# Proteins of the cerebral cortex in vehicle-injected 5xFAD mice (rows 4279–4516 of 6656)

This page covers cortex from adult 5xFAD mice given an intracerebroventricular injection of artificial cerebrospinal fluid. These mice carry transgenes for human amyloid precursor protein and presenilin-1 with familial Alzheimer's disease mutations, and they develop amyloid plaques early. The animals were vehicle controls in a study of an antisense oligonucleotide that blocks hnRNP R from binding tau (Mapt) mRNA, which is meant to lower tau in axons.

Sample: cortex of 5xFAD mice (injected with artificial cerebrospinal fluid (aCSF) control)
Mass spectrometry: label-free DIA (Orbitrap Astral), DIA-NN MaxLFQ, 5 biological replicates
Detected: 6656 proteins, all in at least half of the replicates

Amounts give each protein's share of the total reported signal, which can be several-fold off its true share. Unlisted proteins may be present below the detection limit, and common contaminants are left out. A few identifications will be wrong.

| symbol | description | share (ppm) |
| --- | --- | --- |
| Nt5c1a | Cytosolic 5'-nucleotidase 1A | 9.2 |
| Prkag1 | 5'-AMP-activated protein kinase subunit gamma-1 | 9.2 |
| Adcy5 | Adenylate cyclase type 5 | 9.2 |
| Cog1 | Conserved oligomeric Golgi complex subunit 1 | 9.2 |
| Cpm | Carboxypeptidase M | 9.2 |
| Slc5a7 | High affinity choline transporter 1 | 9.2 |
| Cnot9 | CCR4-NOT transcription complex subunit 9 | 9.2 |
| Arhgef7 | Rho guanine nucleotide exchange factor 7 | 9.2 |
| Bche | Cholinesterase | 9.2 |
| Tmem126b | Complex I assembly factor TMEM126B, mitochondrial | 9.2 |
| Strn | Striatin | 9.2 |
| Tmod3 | Tropomodulin-3 | 9.2 |
| Cnbp | CCHC-type zinc finger nucleic acid binding protein | 9.2 |
| Mzt2 | Mitotic-spindle organizing protein 2 | 9.2 |
| Zfyve1 | Zinc finger FYVE domain-containing protein 1 | 9.2 |
| Nsg2 | Neuronal vesicle trafficking-associated protein 2 | 9.1 |
| Pcyt1b | Choline-phosphate cytidylyltransferase B | 9.1 |
| Crlf3 | Cytokine receptor-like factor 3 | 9.1 |
| Snx25 | Sorting nexin-25 | 9.1 |
| Btf3 | Transcription factor BTF3 | 9.1 |
| Fmo2 | Dimethylaniline monooxygenase [N-oxide-forming] 2 | 9.1 |
| Washc4 | WASH complex subunit 4 | 9.1 |
| Mapkapk5 | MAP kinase-activated protein kinase 5 | 9.1 |
| Borcs6 | BLOC-1-related complex subunit 6 | 9.1 |
| Fntb | Protein farnesyltransferase subunit beta | 9.1 |
| Mthfd2 | Bifunctional methylenetetrahydrofolate dehydrogenase/cyclohydrolase, mitochondrial | 9.1 |
| Eif3m | Eukaryotic translation initiation factor 3 subunit M | 9.1 |
| Nsun6 | tRNA (cytosine(72)-C(5))-methyltransferase NSUN6 | 9.1 |
| Syt13 | Synaptotagmin-13 | 9.1 |
| Acot11 | Acyl-coenzyme A thioesterase 11 | 9.1 |
| Sdcbp | Syntenin-1 | 9.1 |
| Scgn | Secretagogin | 9.1 |
| Mrps23 | Small ribosomal subunit protein mS23 | 9 |
| Erbb4 | Receptor tyrosine-protein kinase erbB-4 | 9 |
| Il1rapl1 | Interleukin-1 receptor accessory protein-like 1 | 9 |
| Dusp15 | Dual specificity protein phosphatase 15 | 9 |
| Satb1 | DNA-binding protein SATB1 | 9 |
| Slc35g2 | Solute carrier family 35 member G2 | 9 |
| Esam | Endothelial cell-selective adhesion molecule | 9 |
| Ccdc12 | Coiled-coil domain-containing protein 12 | 9 |
| Tmem121b | Transmembrane protein 121B | 9 |
| Ralgapa2 | Ral GTPase-activating protein subunit alpha-2 | 9 |
| Q3TQI7 | Splicing factor C9orf78 homolog | 9 |
| Htr2a | 5-hydroxytryptamine receptor 2A | 9 |
| Dock5 | Dedicator of cytokinesis protein 5 | 8.9 |
| Caprin1 | Caprin-1 | 8.9 |
| Znf385a | Zinc finger protein 385A | 8.9 |
| Neu3 | Sialidase-3 | 8.9 |
| Dpyd | Dihydropyrimidine dehydrogenase [NADP(+)] | 8.9 |
| Arhgef2 | Rho guanine nucleotide exchange factor 2 | 8.9 |
| Mef2a | Myocyte-specific enhancer factor 2A | 8.9 |
| Hpgds | Hematopoietic prostaglandin D synthase | 8.9 |
| Vtn | Vitronectin | 8.9 |
| Unc119 | Protein unc-119 homolog A | 8.9 |
| Fcgrt | IgG receptor FcRn large subunit p51 | 8.9 |
| Csnk1d | Casein kinase I isoform delta | 8.9 |
| Ssh1 | Protein phosphatase Slingshot homolog 1 | 8.9 |
| Mast1 | Microtubule-associated serine/threonine-protein kinase 1 | 8.9 |
| Tti2 | TELO2-interacting protein 2 | 8.9 |
| Itpkb | Kinase | 8.9 |
| Nelfcd | Negative elongation factor D | 8.9 |
| Mavs | Mitochondrial antiviral-signaling protein | 8.9 |
| Grm4 | Metabotropic glutamate receptor 4 | 8.9 |
| Tubgcp3 | Gamma-tubulin complex component 3 | 8.9 |
| Rabep1 | Rab GTPase-binding effector protein 1 | 8.8 |
| Acvr1 | Activin receptor type-1 | 8.8 |
| Map2k5 | Dual specificity mitogen-activated protein kinase kinase 5 | 8.8 |
| Lmbr1 | Limb region 1 protein | 8.8 |
| Syne2 | Nesprin-2 | 8.8 |
| Lrp4 | Low-density lipoprotein receptor-related protein 4 | 8.8 |
| Rxrb | Retinoic acid receptor RXR-beta | 8.8 |
| Shc3 | SHC-transforming protein 3 | 8.8 |
| Ptprr | Receptor-type tyrosine-protein phosphatase R | 8.8 |
| Frg1 | Protein FRG1 | 8.8 |
| Stat5b | Signal transducer and activator of transcription 5B | 8.8 |
| Cthrc1 | Collagen triple helix repeat-containing protein 1 | 8.8 |
| Parl | Presenilin-associated rhomboid-like protein, mitochondrial | 8.8 |
| Cdk19 | Cyclin-dependent kinase 19 | 8.8 |
| Tor3a | Torsin-3A | 8.8 |
| Snx11 | Sorting nexin-11 | 8.8 |
| Lmtk3 | Serine/threonine-protein kinase LMTK3 | 8.8 |
| Eif2s3x | Eukaryotic translation initiation factor 2 subunit 3, X-linked | 8.7 |
| Babam1 | BRISC and BRCA1-A complex member 1 | 8.7 |
| Mrpl14 | Large ribosomal subunit protein uL14m | 8.7 |
| Slc25a21 | Mitochondrial 2-oxodicarboxylate carrier | 8.7 |
| Sqor | Sulfide:quinone oxidoreductase, mitochondrial | 8.7 |
| Pde4a | 3',5'-cyclic-AMP phosphodiesterase 4A | 8.7 |
| Phyh | Phytanoyl-CoA dioxygenase, peroxisomal | 8.7 |
| Tspyl1 | Testis-specific Y-encoded-like protein 1 | 8.7 |
| Fbl | rRNA 2'-O-methyltransferase fibrillarin | 8.7 |
| Xrcc4 | DNA repair protein XRCC4 | 8.7 |
| Rtn2 | Reticulon-2 | 8.7 |
| Tspyl4 | Testis-specific Y-encoded-like protein 4 | 8.7 |
| Tlr3 | Toll-like receptor 3 | 8.7 |
| Ilrun | Protein ILRUN | 8.7 |
| Tmem132e | Transmembrane protein 132E | 8.7 |
| Ndc1 | Nucleoporin NDC1 | 8.6 |
| Gabra4 | Gamma-aminobutyric acid receptor subunit alpha-4 | 8.6 |
| Clcn3 | H(+)/Cl(-) exchange transporter 3 | 8.6 |
| Npy | Pro-neuropeptide Y | 8.6 |
| Kcnq2 | Potassium voltage-gated channel subfamily KQT member 2 | 8.6 |
| Mpv17 | Mitochondrial inner membrane protein Mpv17 | 8.6 |
| H2-Ab1 | H-2 class II histocompatibility antigen, A beta chain | 8.6 |
| Flrt3 | Leucine-rich repeat transmembrane protein FLRT3 | 8.6 |
| Paqr8 | Membrane progestin receptor beta | 8.6 |
| Cdk4 | Cyclin-dependent kinase 4 | 8.6 |
| Fgd2 | FYVE, RhoGEF and PH domain-containing protein 2 | 8.6 |
| Atcay | Caytaxin | 8.6 |
| Ptcd2 | Pentatricopeptide repeat-containing protein 2, mitochondrial | 8.6 |
| Gpx7 | Glutathione peroxidase 7 | 8.6 |
| Znf428 | Zinc finger protein 428 | 8.6 |
| Wdr17 | WD repeat domain 17 | 8.6 |
| Cacna1h | Voltage-dependent T-type calcium channel subunit alpha-1H | 8.6 |
| Mrpl28 | Large ribosomal subunit protein bL28m | 8.6 |
| Sppl2b | Signal peptide peptidase-like 2B | 8.6 |
| Ndufaf1 | Complex I intermediate-associated protein 30, mitochondrial | 8.6 |
| Tmem70 | Transmembrane protein 70, mitochondrial | 8.6 |
| Nudt14 | Uridine diphosphate glucose pyrophosphatase NUDT14 | 8.6 |
| Abl2 | Tyrosine-protein kinase ABL2 | 8.5 |
| Mgat2 | Alpha-1,6-mannosyl-glycoprotein 2-beta-N-acetylglucosaminyltransferase | 8.5 |
| Stk16 | Serine/threonine-protein kinase 16 | 8.5 |
| Gal3st3 | Galactose-3-O-sulfotransferase 3 | 8.5 |
| Mrpl44 | Large ribosomal subunit protein mL44 | 8.5 |
| Cggbp1 | CGG triplet repeat-binding protein 1 | 8.5 |
| Xpnpep3 | Xaa-Pro aminopeptidase 3 | 8.5 |
| Shmt1 | Serine hydroxymethyltransferase, cytosolic | 8.5 |
| Ptprm | Receptor-type tyrosine-protein phosphatase mu | 8.5 |
| Ubxn4 | UBX domain-containing protein 4 | 8.5 |
| Cyp2j9 | Cytochrome P450 CYP2J9 | 8.5 |
| Vps37a | Vacuolar protein sorting-associated protein 37A | 8.5 |
| Q8WUR0 | Protein C19orf12 homolog | 8.5 |
| Arhgef40 | Rho guanine nucleotide exchange factor 40 | 8.4 |
| Slc35b2 | Adenosine 3'-phospho 5'-phosphosulfate transporter 1 | 8.4 |
| Fmod | Fibromodulin | 8.4 |
| Ntng2 | Netrin-G2 | 8.4 |
| Asic2 | Acid-sensing ion channel 2 | 8.4 |
| Endog | Endonuclease G, mitochondrial | 8.4 |
| Gucy2d | Guanylate cyclase D | 8.4 |
| Atxn1l | Ataxin-1-like | 8.4 |
| Rab13 | Ras-related protein Rab-13 | 8.4 |
| Ppp1r3f | Protein phosphatase 1 regulatory subunit 3F | 8.4 |
| Fhl1 | Four and a half LIM domains protein 1 | 8.4 |
| Spp1 | Osteopontin | 8.4 |
| St3gal5 | Lactosylceramide alpha-2,3-sialyltransferase | 8.4 |
| Emc6 | ER membrane protein complex subunit 6 | 8.4 |
| Phf5a | PHD finger-like domain-containing protein 5A | 8.4 |
| Ptpn4 | Tyrosine-protein phosphatase non-receptor type 4 | 8.4 |
| Pigt | GPI-anchor transamidase component PIGT | 8.4 |
| Eogt | EGF domain-specific O-linked N-acetylglucosamine transferase | 8.4 |
| Fhod1 | FH1/FH2 domain-containing protein 1 | 8.3 |
| Clic6 | Chloride intracellular channel protein 6 | 8.3 |
| Igkv5-39 | Immunoglobulin kappa variable 5-39 | 8.3 |
| Itga4 | Integrin alpha-4 | 8.3 |
| Sema6d | Semaphorin-6D | 8.3 |
| Gabra5 | Gamma-aminobutyric acid receptor subunit alpha-5 | 8.3 |
| Mcf2l | Guanine nucleotide exchange factor DBS | 8.3 |
| Pcdhga12 | Protocadherin gamma A12 | 8.3 |
| Pex13 | Peroxisomal membrane protein PEX13 | 8.3 |
| Lmbrd2 | G-protein coupled receptor-associated protein LMBRD2 | 8.3 |
| Atp8a2 | Phospholipid-transporting ATPase IB | 8.3 |
| Trim3 | Tripartite motif-containing protein 3 | 8.3 |
| Vps13c | Intermembrane lipid transfer protein VPS13C | 8.3 |
| Khdc4 | KH homology domain-containing protein 4 | 8.3 |
| Creg1 | Protein CREG1 | 8.3 |
| Marchf10 | RING-type E3 ubiquitin transferase | 8.3 |
| Gdpd2 | Glycerophosphoinositol inositolphosphodiesterase GDPD2 | 8.3 |
| Mgmt | Methylated-DNA--protein-cysteine methyltransferase | 8.3 |
| Hectd3 | E3 ubiquitin-protein ligase HECTD3 | 8.3 |
| Cyth3 | Cytohesin-3 | 8.3 |
| Clcn2 | Chloride channel protein 2 | 8.2 |
| Rp2 | Protein XRP2 | 8.2 |
| Tacc1 | Transforming acidic coiled-coil-containing protein 1 | 8.2 |
| Pus1 | Pseudouridylate synthase 1 homolog | 8.2 |
| Nedd4l | E3 ubiquitin-protein ligase NEDD4-like | 8.2 |
| Nhlrc3 | NHL repeat-containing protein 3 | 8.2 |
| Dcbld2 | Discoidin, CUB and LCCL domain-containing protein 2 | 8.2 |
| Derl2 | Derlin-2 | 8.2 |
| Ip6k1 | Inositol hexakisphosphate kinase 1 | 8.2 |
| Pgpep1 | Pyroglutamyl-peptidase 1 | 8.2 |
| Yipf1 | Protein YIPF1 | 8.2 |
| Uggt2 | UDP-glucose glycoprotein glucosyltransferase 2 | 8.2 |
| Ulk3 | Serine/threonine-protein kinase ULK3 | 8.2 |
| Mccc1 | Methylcrotonoyl-CoA carboxylase subunit alpha, mitochondrial | 8.2 |
| Slc27a2 | Long-chain fatty acid transport protein 2 | 8.2 |
| Mest | Mesoderm-specific transcript protein | 8.2 |
| Micall1 | MICAL-like protein 1 | 8.2 |
| Ap1m1 | AP-1 complex subunit mu-1 | 8.2 |
| Spata2l | Spermatogenesis-associated protein 2-like protein | 8.1 |
| Thoc6 | THO complex subunit 6 homolog | 8.1 |
| Rmnd1 | Required for meiotic nuclear division protein 1 homolog | 8.1 |
| Sdc3 | Syndecan-3 | 8.1 |
| Pikfyve | 1-phosphatidylinositol 3-phosphate 5-kinase | 8.1 |
| Ntpcr | Cancer-related nucleoside-triphosphatase homolog | 8.1 |
| Smad4 | Mothers against decapentaplegic homolog 4 | 8.1 |
| Mrpl39 | Large ribosomal subunit protein mL39 | 8.1 |
| Ube2j2 | Ubiquitin-conjugating enzyme E2 J2 | 8.1 |
| Snrpd2 | Small nuclear ribonucleoprotein Sm D2 | 8.1 |
| Tmem260 | Protein O-mannosyl-transferase TMEM260 | 8.1 |
| Aif1 | Allograft inflammatory factor 1 | 8.1 |
| Dnajb14 | DnaJ homolog subfamily B member 14 | 8.1 |
| Zbp1 | Z-DNA-binding protein 1 | 8.1 |
| Stk4 | Serine/threonine-protein kinase 4 | 8 |
| 6030458C11Rik | RIKEN cDNA 6030458C11 gene | 8 |
| Tap2 | Antigen peptide transporter 2 | 8 |
| Wdr73 | Integrator complex assembly factor WDR73 | 8 |
| Stx8 | Syntaxin-8 | 8 |
| Med16 | Mediator of RNA polymerase II transcription subunit 16 | 8 |
| Mrpl49 | Large ribosomal subunit protein mL49 | 8 |
| Pag1 | Phosphoprotein associated with glycosphingolipid-enriched microdomains 1 | 8 |
| Cnn2 | Calponin-2 | 8 |
| Homer1 | Homer protein homolog 1 | 8 |
| Ap1s2 | AP-1 complex subunit sigma-2 | 8 |
| Rprd1a | Regulation of nuclear pre-mRNA domain-containing protein 1A | 8 |
| Mrpl24 | Large ribosomal subunit protein uL24m | 8 |
| Gc | Vitamin D-binding protein | 8 |
| Ctnnbip1 | Beta-catenin-interacting protein 1 | 8 |
| Grik5 | Glutamate receptor ionotropic, kainate 5 | 8 |
| Pus7 | Pseudouridylate synthase 7 homolog | 8 |
| Plxnb3 | Plexin-B3 | 7.9 |
| Elp1 | Elongator complex protein 1 | 7.9 |
| Camsap2 | Calmodulin-regulated spectrin-associated protein 2 | 7.9 |
| Lsm14a | Protein LSM14 homolog A | 7.9 |
| Dnajc13 | DnaJ heat shock protein family (Hsp40) member C13 | 7.9 |
| Zfand2b | AN1-type zinc finger protein 2B | 7.9 |
| Ankrd17 | Ankyrin repeat domain-containing protein 17 | 7.9 |
| B4galnt1 | Beta-1,4 N-acetylgalactosaminyltransferase 1 | 7.9 |
| Mrc2 | C-type mannose receptor 2 | 7.9 |
| Phkg1 | Phosphorylase b kinase gamma catalytic chain, skeletal muscle/heart isoform | 7.9 |
| Hnrnpul2 | Heterogeneous nuclear ribonucleoprotein U-like protein 2 | 7.9 |
| Adam9 | Disintegrin and metalloproteinase domain-containing protein 9 | 7.9 |
| Zfand6 | AN1-type zinc finger protein 6 | 7.9 |
| Icam2 | Intercellular adhesion molecule 2 | 7.9 |
| Tnfaip8l2 | Tumor necrosis factor alpha-induced protein 8-like protein 2 | 7.9 |
| Tcirg1 | V-type proton ATPase subunit a | 7.9 |
| RO60 | RNA-binding protein Ro60 | 7.9 |
| Slc25a16 | Solute carrier family 25 member 16 | 7.9 |
| Wdr5 | WD repeat-containing protein 5 | 7.9 |
| Amn1 | Protein AMN1 homolog | 7.9 |